# Proteins of size-exclusion-isolated extracellular vesicles from healthy human blood plasma

Extracellular vesicles, including exosomes, were isolated by size-exclusion chromatography from EDTA blood plasma of healthy adult volunteers enrolled in Ethiopia as controls for a tuberculosis study. Vesicle proteins were lysed, digested and quantified with isobaric tandem mass tags. Size-exclusion isolation from plasma also carries over lipoprotein particles, immune complexes and abundant plasma proteins of similar size.

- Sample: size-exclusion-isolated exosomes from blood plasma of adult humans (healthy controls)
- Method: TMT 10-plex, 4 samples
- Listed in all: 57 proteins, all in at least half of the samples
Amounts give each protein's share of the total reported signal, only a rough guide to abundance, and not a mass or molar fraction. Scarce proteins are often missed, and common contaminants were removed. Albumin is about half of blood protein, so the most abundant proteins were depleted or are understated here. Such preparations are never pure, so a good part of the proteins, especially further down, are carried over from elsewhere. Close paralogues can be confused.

- APOB [P04114]: 22%, annotated in: cytoplasm and secreted
- APOE [P02649]: 13%, annotated in: secreted and extracellular space
- VWF [P04275]: 13%, annotated in: secreted and extracellular space
- APOC2 [P02655]: 6.5%, annotated in: secreted
- APOA1 [P02647]: 4.9%, annotated in: secreted
- IGHM [P01871]: 4.4%, annotated in: secreted and cell membrane
- FGA [P02671]: 3.4%, annotated in: secreted
- APOC3 [P02656]: 2.5%, annotated in: secreted
- APOC1 [P02654]: 2.4%, annotated in: secreted
- C4BPA [P04003]: 2.3%, annotated in: secreted
- IGKC [P01834]: 2.2%, annotated in: secreted and cell membrane
- SAA4 [P35542]: 1.8%, annotated in: secreted
- FGB [P02675]: 1.6%, annotated in: secreted
- FGG [P02679]: 1.6%, annotated in: secreted
- FCN3 [O75636]: 0.94%, annotated in: secreted
- FCGBP [Q9Y6R7]: 0.92%, annotated in: secreted
- CD5L [O43866]: 0.57%, annotated in: secreted and cytoplasm
- LPA [P08519]: 0.56%
- LGALS3BP [Q08380]: 0.51%, annotated in: secreted and extracellular space
- APOC4 [P55056]: 0.51%, annotated in: secreted
- PROS1 [P07225]: 0.47%, annotated in: secreted
- C4BPB [P20851]: 0.39%, annotated in: secreted
- FN1 [P02751]: 0.38%, annotated in: secreted and extracellular space
- APOA2 [P02652]: 0.36%, annotated in: secreted
- APOD [P05090]: 0.35%, annotated in: secreted
- PRG4 [Q92954]: 0.34%, annotated in: secreted
- JCHAIN [P01591]: 0.29%, annotated in: secreted
- APOM [O95445]: 0.22%, annotated in: secreted
- APOA4 [P06727]: 0.19%, annotated in: secreted
- IGLC3/IGLC2 [P0DOY3]: 0.19%, annotated in: secreted and cell membrane
- HPR [P00739]: 0.17%, annotated in: secreted
- PON1 [P27169]: 0.16%, annotated in: secreted and extracellular space
- CAMP [P49913]: 0.15%, annotated in: secreted and vesicle
- IGHV3-7/IGHV3-21/IGHV3-48/… [P01780]: 0.13%, annotated in: secreted and cell membrane
- HPX [P02790]: 0.1%, annotated in: secreted
- SSC5D [A1L4H1]: 0.1%, annotated in: secreted and cytoplasm
- APOL1 [O14791]: 0.096%, annotated in: secreted
- IGHV6-1 [A0A0B4J1U7]: 0.089%, annotated in: secreted and cell membrane
- IGLV8-61 [A0A075B6I0]: 0.08%, annotated in: secreted and cell membrane
- IGKV4-1 [P06312]: 0.075%, annotated in: secreted and cell membrane
- IGHV4-38-2/IGHV4-30-4/IGHV4-61/… [P0DP08]: 0.075%, annotated in: secreted and cell membrane
- PCYOX1 [Q9UHG3]: 0.073%, annotated in: lysosome
- C1QB [P02746]: 0.066%, annotated in: secreted and cell surface
- IGKV3-20 [P01619]: 0.063%, annotated in: secreted and cell membrane
- IGHV3-74 [A0A0B4J1X5]: 0.047%, annotated in: secreted and cell membrane
- SERPINC1 [P01008]: 0.045%, annotated in: secreted and extracellular space
- CFH [P08603]: 0.04%, annotated in: secreted
- H2BC13/H2BC14/H2BC15/… [Q99880]: 0.031%, annotated in: nucleus and chromosome
- ITIH2 [P19823]: 0.023%, annotated in: secreted
- IGKV3D-11/IGKV3-11 [A0A0A0MRZ8]: 0.023%, annotated in: secreted and cell membrane
- IGHV3-72 [A0A0B4J1Y9]: 0.02%, annotated in: secreted and cell membrane
- IGHV3-73 [A0A0B4J1V6]: 0.014%, annotated in: secreted and cell membrane
- ADAM10 [O14672]: 0.01%, annotated in: cell membrane and Golgi
- S100A8 [P05109]: 0.0091%, annotated in: secreted and cytoplasm
- F13A1 [P00488]: 0.0076%, annotated in: cytoplasm and secreted
- COLEC10 [Q9Y6Z7]: 0.0041%, annotated in: secreted and Golgi
- GNB4/GNB2/GNB1 [Q9HAV0]: 0.0038%

The most abundant proteins are apolipoproteins of low- and high-density lipoproteins (APOB, APOE, APOA1 and the C-apolipoproteins), together with von Willebrand factor, fibrinogen chains and IgM, which reflects co-isolated lipoproteins and large plasma complexes rather than vesicle cargo alone. The vesicle-associated marker galectin-3-binding protein (LGALS3BP) is detected at lower levels.